Homo sapiens Zinc finger protein 566 (ZNF566) [Q969W8]

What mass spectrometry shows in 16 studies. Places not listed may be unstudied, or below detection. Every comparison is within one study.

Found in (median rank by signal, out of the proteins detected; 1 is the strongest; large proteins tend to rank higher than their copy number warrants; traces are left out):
• germinal vesicle oocytes [no. 1200 of 6000 (1 study)]
• 2-cell embryo [no. 1300 of 6100 (1 study)]
• Flp-In 293 cells [no. 2500 of 7700 (1 study)]
• HEK293 Flp-In cells [no. 3200 of 8400 (1 study)]
• NBL-S cells [no. 2700 of 3900 (1 study)]
• Flp-In T-REx 293 cells [no. 5000 of 8300 (1 study)]
• HCT116 cells [no. 5700 of 11000 (1 study)]
• induced pluripotent stem cells [no. 5200 of 8000 (1 study)]
• Merkel cell carcinoma xenograft tumor (Homo sapiens with Mus musculus) [no. 7100 of 11000 (1 study)]

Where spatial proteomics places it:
• nucleus [NCI-H2009 cells]
• nucleosol [HCC827 cells]

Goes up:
• human TOV-112D ovarian cancer cells treated with transfection reagent | tRNALeu(TAA) transfection vs no tRNA, both with 100 nM camptothecin | 1.6x (n=3)

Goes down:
• human PANC-1 pancreatic cancer cells | PRLX-93936 (500 nM, 10 h) vs DMSO | 2.1x (n=3)
• human PANC-1 pancreatic cancer cells | RMC-7977 (168 h) vs DMSO | 2.1x (n=3)
• human SEM B-cell acute lymphoblastic leukemia cells carrying an auxin-inducible degron on CTCF | CTCF degradation by IAA (48 h) vs untreated | 1.3x (n=3)
• human VCaP prostate cancer cells after 2 days in hormone-deprived medium | 1 nM R1881 for 28 h vs DMSO | 1.7x (n=3)

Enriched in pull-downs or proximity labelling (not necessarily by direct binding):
• streptavidin pull-downs of biotinylated proteins from human HEK293 T-REx cells expressing miniTurboID-V5 | PRICKLE2 miniTurboID vs miniTurboID alone | 3.5x (n=5)
• anti-FLAG pull-downs from nuclear extract of human induced pluripotent stem cells | MBD3-3xFLAG pull-down vs untagged control pull-down | quantified only in MBD3-FLAG (n=3)